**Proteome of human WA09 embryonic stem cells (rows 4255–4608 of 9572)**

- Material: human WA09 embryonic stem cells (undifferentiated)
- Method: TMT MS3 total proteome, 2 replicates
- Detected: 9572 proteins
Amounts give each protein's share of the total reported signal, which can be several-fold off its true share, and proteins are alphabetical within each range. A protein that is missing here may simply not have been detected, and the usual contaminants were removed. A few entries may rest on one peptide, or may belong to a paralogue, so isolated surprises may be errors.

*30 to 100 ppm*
symbol	accession	protein name
ACOX3	O15254	Peroxisomal acyl-coenzyme A oxidase 3
ADPGK	Q9BRR6	ADP-dependent glucokinase
AFF4	Q9UHB7	AF4/FMR2 family member 4
ALDH5A1	P51649	Succinate-semialdehyde dehydrogenase, mitochondrial
ALG5	Q9Y673	Dolichyl-phosphate beta-glucosyltransferase
ALG9	Q9H6U8	Alpha-1,2-mannosyltransferase ALG9
ALKBH8	Q96BT7	tRNA (carboxymethyluridine(34)-5-O)-methyltransferase ALKBH8
ALS2	Q96Q42	Alsin
ANTXR2	P58335	Anthrax toxin receptor 2
ARAF	P10398	Serine/threonine-protein kinase A-Raf
ARFGEF2	Q9Y6D5	Brefeldin A-inhibited guanine nucleotide-exchange protein 2
ARHGAP26	Q9UNA1	Rho GTPase-activating protein 26
ARHGEF17	Q96PE2	Rho guanine nucleotide exchange factor 17
ARPIN	Q7Z6K5	Arpin
ASAP2	O43150	Arf-GAP with SH3 domain, ANK repeat and PH domain-containing protein 2
ASDURF	L0R819	ASNSD1 upstream open reading frame protein
ATG2B	Q96BY7	Autophagy-related protein 2 homolog B
ATG9A	Q7Z3C6	Autophagy-related protein 9A
ATP5MC3	P48201	ATP synthase F(0) complex subunit C3, mitochondrial
ATP6V0A2	Q9Y487	V-type proton ATPase 116 kDa subunit a 2
ATP6V1G1	O75348	V-type proton ATPase subunit G 1
BAG1	Q99933	BAG family molecular chaperone regulator 1
BAG4	O95429	BAG family molecular chaperone regulator 4
BBS4	Q96RK4	BBSome complex member BBS4
BCKDHA	P12694	2-oxoisovalerate dehydrogenase subunit alpha, mitochondrial
BCL2L13	Q9BXK5	Bcl-2-like protein 13
BCL7A	Q4VC05	B-cell CLL/lymphoma 7 protein family member A
BDH1	Q02338	D-beta-hydroxybutyrate dehydrogenase, mitochondrial
BLOC1S2	Q6QNY1	Biogenesis of lysosome-related organelles complex 1 subunit 2
BOLA3	Q53S33	BolA-like protein 3
C1D	Q13901	Nuclear nucleic acid-binding protein C1D
CAMK2G	Q13555	Calcium/calmodulin-dependent protein kinase type II subunit gamma
CAMKK2	Q96RR4	Calcium/calmodulin-dependent protein kinase kinase 2
CAMKV	Q8NCB2	CaM kinase-like vesicle-associated protein
CANT1	Q8WVQ1	Soluble calcium-activated nucleotidase 1
CAPG	P40121	Macrophage-capping protein
CARHSP1	Q9Y2V2	Calcium-regulated heat-stable protein 1
CBX8	Q9HC52	Chromobox protein homolog 8
CCDC71	Q8IV32	Coiled-coil domain-containing protein 71
CD200	P41217	OX-2 membrane glycoprotein
CD9	P21926	CD9 antigen
CDC6	Q99741	Cell division control protein 6 homolog
CDKN2AIPNL	Q96HQ2	CDKN2AIP N-terminal-like protein
CELSR2	Q9HCU4	Cadherin EGF LAG seven-pass G-type receptor 2
CEP55	Q53EZ4	Centrosomal protein of 55 kDa
CFAP100	Q494V2	Cilia- and flagella-associated protein 100
CFAP65	Q6ZU64	Cilia- and flagella-associated protein 65
CHMP6	Q96FZ7	Charged multivesicular body protein 6
CHRAC1	Q9NRG0	Chromatin accessibility complex protein 1
CHUK	O15111	Inhibitor of nuclear factor kappa-B kinase subunit alpha
CHURC1	Q8WUH1	Protein Churchill
CNTRL	Q7Z7A1	Centriolin
COPS8	Q99627	COP9 signalosome complex subunit 8
CORO2A	Q92828	Coronin-2A
CRELD2	Q6UXH1	Protein disulfide isomerase CRELD2
CROCC2	H7BZ55	Ciliary rootlet coiled-coil protein 2
CTIF	O43310	CBP80/20-dependent translation initiation factor
CTNNAL1	Q9UBT7	Alpha-catulin
CYBA	P13498	Cytochrome b-245 light chain
DAGLB	Q8NCG7	Diacylglycerol lipase-beta
DAXX	Q9UER7	Death domain-associated protein 6
DDAH1	O94760	N(G),N(G)-dimethylarginine dimethylaminohydrolase 1
DDX59	Q5T1V6	Probable ATP-dependent RNA helicase DDX59
DECR2	Q9NUI1	Peroxisomal 2,4-dienoyl-CoA reductase [(3E)-enoyl-CoA-producing]
DENND10	Q8TCE6	DENN domain-containing protein 10
DENND4C	Q5VZ89	DENN domain-containing protein 4C
DGLUCY	Q7Z3D6	D-glutamate cyclase, mitochondrial
DGUOK	Q16854	Deoxyguanosine kinase, mitochondrial
DNAJC16	Q9Y2G8	DnaJ homolog subfamily C member 16
DNMBP	Q6XZF7	Dynamin-binding protein
DNPEP	Q9ULA0	Aspartyl aminopeptidase
DSC2	Q02487	Desmocollin-2
DSCC1	Q9BVC3	Sister chromatid cohesion protein DCC1
DSN1	Q9H410	Kinetochore-associated protein DSN1 homolog
DTX3L	Q8TDB6	E3 ubiquitin-protein ligase DTX3L
DYNLT1	P63172	Dynein light chain Tctex-type 1
EEF1AKMT1	Q8WVE0	EEF1A lysine methyltransferase 1
EHD3	Q9NZN3	EH domain-containing protein 3
EMC4	Q5J8M3	ER membrane protein complex subunit 4
EMD	P50402	Emerin
ENPP1	P22413	Ectonucleotide pyrophosphatase/phosphodiesterase family member 1
EPDR1	Q9UM22	Mammalian ependymin-related protein 1
EPHB2	P29323	Ephrin type-B receptor 2
EPHB4	P54760	Ephrin type-B receptor 4
ERF	P50548	ETS domain-containing transcription factor ERF
ESPN	B1AK53	Espin
EXOC6	Q8TAG9	Exocyst complex component 6
EXTL2	Q9UBQ6	Exostosin-like 2
FADD	Q13158	FAS-associated death domain protein
FAM193A	P78312	Protein FAM193A
FAM32A	Q9Y421	Protein FAM32A
FAM76B	Q5HYJ3	Protein FAM76B
FAT3	Q8TDW7	Protocadherin Fat 3
FDX1	P10109	Adrenodoxin, mitochondrial
FGD4	Q96M96	FYVE, RhoGEF and PH domain-containing protein 4
FIBP	O43427	Acidic fibroblast growth factor intracellular-binding protein
FIS1	Q9Y3D6	Mitochondrial fission 1 protein
FLVCR1	Q9Y5Y0	Choline/ethanolamine transporter FLVCR1
FPGT	O14772	Fucose-1-phosphate guanylyltransferase
GAS1	P54826	Growth arrest-specific protein 1
GEMIN8	Q9NWZ8	Gem-associated protein 8
GGA1	Q9UJY5	ADP-ribosylation factor-binding protein GGA1
GID8	Q9NWU2	Glucose-induced degradation protein 8 homolog
GIGYF1	O75420	GRB10-interacting GYF protein 1
GINS4	Q9BRT9	DNA replication complex GINS protein SLD5
GKAP1	Q5VSY0	G kinase-anchoring protein 1
GNB4	Q9HAV0	Guanine nucleotide-binding protein subunit beta-4
GOLGA5	Q8TBA6	Golgin subfamily A member 5
GPAA1	O43292	GPI-anchor transamidase component GPAA1
GPC3	P51654	Glypican-3
GPC6	Q9Y625	Glypican-6
GPX1	P07203	Glutathione peroxidase 1
GUF1	Q8N442	Translation factor GUF1, mitochondrial
HAGH	Q16775	Hydroxyacylglutathione hydrolase, mitochondrial
HAUS7	Q99871	HAUS augmin-like complex subunit 7
HAX1	O00165	HCLS1-associated protein X-1
HDAC8	Q9BY41	Histone deacetylase 8
HEATR5A	Q86XA9	HEAT repeat-containing protein 5A
HEATR5B	Q9P2D3	HEAT repeat-containing protein 5B
HIRA	P54198	Protein HIRA
HM13	Q8TCT9	Signal peptide peptidase
HOOK2	Q96ED9	Protein Hook homolog 2
HPDL	Q96IR7	4-hydroxyphenylpyruvate dioxygenase-like protein
HSPA6	P17066	Heat shock 70 kDa protein 6
HSPBP1	Q9NZL4	Hsp70-binding protein 1
HUS1	O60921	Checkpoint protein HUS1
IFIT5	Q13325	Interferon-induced protein with tetratricopeptide repeats 5
IFT122	Q9HBG6	Intraflagellar transport protein 122 homolog
INF2	Q27J81	Inverted formin-2
INTS10	Q9NVR2	Integrator complex subunit 10
ITGA2	P17301	Integrin alpha-2
ITGA5	P08648	Integrin alpha-5
ITM2C	Q9NQX7	Integral membrane protein 2C
JADE1	Q6IE81	Protein Jade-1
KDM4B	O94953	Lysine-specific demethylase 4B
KDM8	Q8N371	Bifunctional peptidase and arginyl-hydroxylase JMJD5
KHDC4	Q7Z7F0	KH homology domain-containing protein 4
KIAA0319L	Q8IZA0	Dyslexia-associated protein KIAA0319-like protein
KIF1C	O43896	Kinesin-like protein KIF1C
KLHDC4	Q8TBB5	Kelch domain-containing protein 4
KLHL23	Q8NBE8	Kelch-like protein 23
KLHL4	Q9C0H6	Kelch-like protein 4
L1CAM	P32004	Neural cell adhesion molecule L1
LAGE3	Q14657	EKC/KEOPS complex subunit LAGE3
LHPP	Q9H008	Phospholysine phosphohistidine inorganic pyrophosphate phosphatase
LIPA	P38571	Lysosomal acid lipase/cholesteryl ester hydrolase
LLPH	Q9BRT6	Protein LLP homolog
LMBRD2	Q68DH5	G-protein coupled receptor-associated protein LMBRD2
LMF2	Q9BU23	Lipase maturation factor 2
LRATD2	Q96KN1	Protein LRATD2
LRP2	P98164	Low-density lipoprotein receptor-related protein 2
LRRC4B	Q9NT99	Leucine-rich repeat-containing protein 4B
LYRM7	Q5U5X0	Complex III assembly factor LYRM7
MAPKAPK3	Q16644	MAP kinase-activated protein kinase 3
MARF1	Q9Y4F3	Meiosis regulator and mRNA stability factor 1
MCAT	Q8IVS2	Malonyl-CoA-acyl carrier protein transacylase, mitochondrial
MCU	Q8NE86	Calcium uniporter protein, mitochondrial
MDP1	Q86V88	Magnesium-dependent phosphatase 1
MED22	Q15528	Mediator of RNA polymerase II transcription subunit 22
MED30	Q96HR3	Mediator of RNA polymerase II transcription subunit 30
MEPCE	Q7L2J0	7SK snRNA methylphosphate capping enzyme
METTL26	Q96S19	Methyltransferase-like 26
METTL5	Q9NRN9	rRNA N(6)-adenosine-methyltransferase METTL5
MID1	O15344	E3 ubiquitin-protein ligase Midline-1
MIEF1	Q9NQG6	Mitochondrial dynamics protein MIEF1
MIS18BP1	Q6P0N0	Mis18-binding protein 1
MMTAG2	Q9BU76	Multiple myeloma tumor-associated protein 2
MPG	P29372	DNA-3-methyladenine glycosylase
MPZL1	O95297	Myelin protein zero-like protein 1
MRFAP1	Q9Y605	MORF4 family-associated protein 1
MRM3	Q9HC36	rRNA methyltransferase 3, mitochondrial
MRPL33	O75394	Large ribosomal subunit protein bL33m
MRPL51	Q4U2R6	Large ribosomal subunit protein mL51
MRRF	Q96E11	Ribosome-recycling factor, mitochondrial
MT-CO2	P00403	Cytochrome c oxidase subunit 2
MTHFR	P42898	Methylenetetrahydrofolate reductase (NADPH)
MVK	Q03426	Mevalonate kinase
MYO5C	Q9NQX4	Unconventional myosin-Vc
NAGK	Q9UJ70	N-acetyl-D-glucosamine kinase
NEBL	O76041	Nebulette
NECAP2	Q9NVZ3	Adaptin ear-binding coat-associated protein 2
NEK1	Q96PY6	Serine/threonine-protein kinase Nek1
NFS1	Q9Y697	Cysteine desulfurase
NHEJ1	Q9H9Q4	Non-homologous end-joining factor 1
NHERF2	Q15599	Na(+)/H(+) exchange regulatory cofactor NHE-RF2
NME4	O00746	Nucleoside diphosphate kinase, mitochondrial
NMNAT1	Q9HAN9	Nicotinamide/nicotinic acid mononucleotide adenylyltransferase 1
NOTCH3	Q9UM47	Neurogenic locus notch homolog protein 3
NPHP1	O15259	Nephrocystin-1
NPM3	O75607	Nucleoplasmin-3
NRM	Q8IXM6	Nurim
NSMCE1	Q8WV22	Non-structural maintenance of chromosomes element 1 homolog
NSMCE4A	Q9NXX6	Non-structural maintenance of chromosomes element 4 homolog A
NSUN6	Q8TEA1	tRNA (cytosine(72)-C(5))-methyltransferase NSUN6
NUBP2	Q9Y5Y2	Cytosolic Fe-S cluster assembly factor NUBP2
NUDT2	P50583	Bis(5'-nucleosyl)-tetraphosphatase [asymmetrical]
OSBPL2	Q9H1P3	Oxysterol-binding protein-related protein 2
OTUD7A	Q8TE49	OTU domain-containing protein 7A
PACSIN3	Q9UKS6	Protein kinase C and casein kinase substrate in neurons protein 3
PALM	O75781	Paralemmin-1
PALM3	A6NDB9	Paralemmin-3
PAPSS2	O95340	Bifunctional 3'-phosphoadenosine 5'-phosphosulfate synthase 2
PCNT	O95613	Pericentrin
PDCD6	O75340	Programmed cell death protein 6
PDK1	Q15118	[Pyruvate dehydrogenase (acetyl-transferring)] kinase isozyme 1, mitochondrial
PDXP	Q96GD0	Chronophin
PEX3	P56589	Peroxisomal biogenesis factor 3
PFKFB4	Q16877	6-phosphofructo-2-kinase/fructose-2,6-bisphosphatase 4
PGAP1	Q75T13	GPI inositol-deacylase
PHC1	P78364	Polyhomeotic-like protein 1
PHF2	O75151	Lysine-specific demethylase PHF2
PHF21A	Q96BD5	PHD finger protein 21A
PIK3C2B	O00750	Phosphatidylinositol 4-phosphate 3-kinase C2 domain-containing subunit beta
PIMREG	Q9BSJ6	Protein PIMREG
PKNOX1	P55347	Homeobox protein PKNOX1
PKP4	Q99569	Plakophilin-4
POFUT1	Q9H488	GDP-fucose protein O-fucosyltransferase 1
POLR3C	Q9BUI4	DNA-directed RNA polymerase III subunit RPC3
PPIP5K2	O43314	Inositol hexakisphosphate and diphosphoinositol-pentakisphosphate kinase 2
PPM1E	Q8WY54	Protein phosphatase 1E
PPP1R12C	Q9BZL4	Protein phosphatase 1 regulatory subunit 12C
PPP6R2	O75170	Serine/threonine-protein phosphatase 6 regulatory subunit 2
PRKCE	Q02156	Protein kinase C epsilon type
PRKCG	P05129	Protein kinase C gamma type
PRR14L	Q5THK1	Protein PRR14L
PTGIS	Q16647	Prostacyclin synthase
PYGO2	Q9BRQ0	Pygopus homolog 2
RAB32	Q13637	Ras-related protein Rab-32
RAB35	Q15286	Ras-related protein Rab-35
RAB6B	Q9NRW1	Ras-related protein Rab-6B
RAB6C	Q9H0N0	Ras-related protein Rab-6C
RAB8A	P61006	Ras-related protein Rab-8A
RASGRP2	Q7LDG7	RAS guanyl-releasing protein 2
RBIS	Q8N0T1	Ribosomal biogenesis factor
RDH14	Q9HBH5	Retinol dehydrogenase 14
REST	Q13127	RE1-silencing transcription factor
REXO4	Q9GZR2	RNA exonuclease 4
RFT1	Q96AA3	Man(5)GlcNAc(2)-PP-dolichol translocation protein RFT1
RFX1	P22670	MHC class II regulatory factor RFX1
RHPN2	Q8IUC4	Rhophilin-2
RIC8B	Q9NVN3	Chaperone Ric-8B
RICTOR	Q6R327	Rapamycin-insensitive companion of mTOR
RING1	Q06587	E3 ubiquitin-protein ligase RING1
RIOX2	Q8IUF8	Ribosomal oxygenase 2
RMND1	Q9NWS8	Required for meiotic nuclear division protein 1 homolog
RNF167	Q9H6Y7	E3 ubiquitin-protein ligase RNF167
RPL39P5	Q59GN2	Putative ribosomal protein eL39-like 5
RRP8	O43159	Ribosomal RNA-processing protein 8
RTCA	O00442	RNA 3'-terminal phosphate cyclase
RXRB	P28702	Retinoic acid receptor RXR-beta
S100A11	P31949	Protein S100-A11
SASH1	O94885	SAM and SH3 domain-containing protein 1
SBF1	O95248	Myotubularin-related protein 5
SELENOF	O60613	Selenoprotein F
SELENON	Q9NZV5	Selenoprotein N
SELENOS	Q9BQE4	Selenoprotein S
SEMA4D	Q92854	Semaphorin-4D
SENP6	Q9GZR1	Sentrin-specific protease 6
SENP7	Q9BQF6	Sentrin-specific protease 7
SEPTIN6	Q14141	Septin-6
SERF2	P84101	Small EDRK-rich factor 2
SERPINB6	P35237	Serpin B6
SH3BP4	Q9P0V3	SH3 domain-binding protein 4
SH3KBP1	Q96B97	SH3 domain-containing kinase-binding protein 1
SINHCAF	Q9NP50	SIN3-HDAC complex-associated factor
SIRT3	Q9NTG7	NAD-dependent protein deacetylase sirtuin-3, mitochondrial
SLC12A7	Q9Y666	Solute carrier family 12 member 7
SLC16A3	O15427	Monocarboxylate transporter 4
SLC20A1	Q8WUM9	Sodium-dependent phosphate transporter 1
SLC37A4	O43826	Glucose-6-phosphate exchanger SLC37A4
SLC38A2	Q96QD8	Sodium-coupled neutral amino acid symporter 2
SLC9A1	P19634	Sodium/hydrogen exchanger 1
SMARCAL1	Q9NZC9	SWI/SNF-related matrix-associated actin-dependent regulator of chromatin subfamily A-like protein 1
SMG7	Q92540	Nonsense-mediated mRNA decay factor SMG7
SNTB1	Q13884	Beta-1-syntrophin
SNX8	Q9Y5X2	Sorting nexin-8
SOX11	P35716	Transcription factor SOX-11
SPATS2	Q86XZ4	Spermatogenesis-associated serine-rich protein 2
SPCS2	Q15005	Signal peptidase complex subunit 2
SPG11	Q96JI7	Spatacsin
SRR	Q9GZT4	Serine racemase
SSBP2	P81877	Single-stranded DNA-binding protein 2
STBD1	O95210	Starch-binding domain-containing protein 1
STIM1	Q13586	Stromal interaction molecule 1
STX16	O14662	Syntaxin-16
STX3	Q13277	Syntaxin-3
SUZ12	Q15022	Polycomb protein SUZ12
SVBP	Q8N300	Small vasohibin-binding protein
SYNJ2BP	P57105	Synaptojanin-2-binding protein
TAF1	P21675	Transcription initiation factor TFIID subunit 1
TAF4	O00268	Transcription initiation factor TFIID subunit 4
TBC1D24	Q9ULP9	TBC1 domain family member 24
TBCEL	Q5QJ74	Tubulin-specific chaperone cofactor E-like protein
TBPL1	P62380	TATA box-binding protein-like 1
TCF7L2	Q9NQB0	Transcription factor 7-like 2
TDP2	O95551	Tyrosyl-DNA phosphodiesterase 2
TDRKH	Q9Y2W6	Tudor and KH domain-containing protein
TEAD2	Q15562	Transcriptional enhancer factor TEF-4
TGFBRAP1	Q8WUH2	Transforming growth factor-beta receptor-associated protein 1
THAP11	Q96EK4	THAP domain-containing protein 11
TMBIM6	P55061	Bax inhibitor 1
TMED4	Q7Z7H5	Transmembrane emp24 domain-containing protein 4
TMED9	Q9BVK6	Transmembrane emp24 domain-containing protein 9
TMEM11	P17152	Transmembrane protein 11, mitochondrial
TMEM205	Q6UW68	Transmembrane protein 205
TMEM245	Q9H330	Transmembrane protein 245
TMEM43	Q9BTV4	Transmembrane protein 43
TMEM87A	Q8NBN3	Transmembrane protein 87A
TMX4	Q9H1E5	Thioredoxin-related transmembrane protein 4
TOMM20	Q15388	Mitochondrial import receptor subunit TOM20 homolog
TONSL	Q96HA7	Tonsoku-like protein
TP53BP2	Q13625	Apoptosis-stimulating of p53 protein 2
TRAPPC6B	Q86SZ2	Trafficking protein particle complex subunit 6B
TRIM3	O75382	Tripartite motif-containing protein 3
TRMT11	Q7Z4G4	tRNA (guanine(10)-N(2))-methyltransferase TRMT11
TSPAN6	O43657	Tetraspanin-6
TTC5	Q8N0Z6	Tetratricopeptide repeat protein 5
TTC9C	Q8N5M4	Tetratricopeptide repeat protein 9C
TTYH3	Q9C0H2	Protein tweety homolog 3
TULP3	O75386	Tubby-related protein 3
TUT1	Q9H6E5	Speckle targeted PIP5K1A-regulated poly(A) polymerase
UBAC2	Q8NBM4	Ubiquitin-associated domain-containing protein 2
UBE2E1	P51965	Ubiquitin-conjugating enzyme E2 E1
UBE2F	Q969M7	NEDD8-conjugating enzyme UBE2F
UBE2L6	O14933	Ubiquitin/ISG15-conjugating enzyme E2 L6
UBL5	Q9BZL1	Ubiquitin-like protein 5
UBN2	Q6ZU65	Ubinuclein-2
UNC13C	Q8NB66	Protein unc-13 homolog C
UPP1	Q16831	Uridine phosphorylase 1
USP13	Q92995	Ubiquitin carboxyl-terminal hydrolase 13
USP16	Q9Y5T5	Ubiquitin carboxyl-terminal hydrolase 16
USP28	Q96RU2	Ubiquitin carboxyl-terminal hydrolase 28
VARS2	Q5ST30	Valine--tRNA ligase, mitochondrial
VPS26B	Q4G0F5	Vacuolar protein sorting-associated protein 26B
VPS37A	Q8NEZ2	Vacuolar protein sorting-associated protein 37A
WDR47	O94967	WD repeat-containing protein 47
WEE1	P30291	Wee1-like protein kinase
YJU2	Q9BW85	Splicing factor YJU2
ZBED4	O75132	Zinc finger BED domain-containing protein 4
ZBTB16	Q05516	Zinc finger and BTB domain-containing protein 16
ZDHHC13	Q8IUH4	Palmitoyltransferase ZDHHC13
ZEB1	P37275	Zinc finger E-box-binding homeobox 1
ZFC3H1	O60293	Zinc finger C3H1 domain-containing protein
ZFHX2	Q9C0A1	Zinc finger homeobox protein 2
ZFPL1	O95159	Zinc finger protein-like 1
ZKSCAN8	Q15776	Zinc finger protein with KRAB and SCAN domains 8
ZNF185	O15231	Zinc finger protein 185
ZNF384	Q8TF68	Zinc finger protein 384
ZNF516	Q92618	Zinc finger protein 516
ZNF592	Q92610	Zinc finger protein 592
ZNF738	Q8NE65	Zinc finger protein 738
ZNF740	Q8NDX6	Zinc finger protein 740
ZNF845	Q96IR2	Zinc finger protein 845
ZWINT	O95229	Outer kinetochore KNL1 complex subunit ZWINT